**Danio rerio sh3glb1b, Endophilin-B1**

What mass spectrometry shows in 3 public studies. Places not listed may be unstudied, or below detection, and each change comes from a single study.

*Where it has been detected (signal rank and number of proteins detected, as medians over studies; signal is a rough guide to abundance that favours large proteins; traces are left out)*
atrium	#2900 of 5300 (1 study)
ventricle	#3200 of 5000 (1 study)
embryo	#5300 of 7700 (1 study)

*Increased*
day 18 (early stationary phase) vs day 7 (mid-exponential phase) [zebrafish PAC2 embryonic cell line cultured cells]: 1.5-fold (n=3)